PF3D7_1317600, Uncharacterized protein in Plasmodium falciparum

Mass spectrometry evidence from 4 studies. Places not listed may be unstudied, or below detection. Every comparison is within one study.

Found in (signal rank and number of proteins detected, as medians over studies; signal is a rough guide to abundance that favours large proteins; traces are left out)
cultured cells (Plasmodium falciparum with Homo sapiens): no. 1700 of 2600 (1 study)
cultured cells: no. 2500 of 3600 (1 study)
gametocytes: no. 2900 of 4300 (1 study)
asexual blood stage (Plasmodium falciparum with Homo sapiens): no. 3500 of 5900 (1 study)

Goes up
DPL deletion vs wild type, day 9 — Plasmodium falciparum IGP2 gametocytes in cultured human red blood cells — 1.6× (n=4)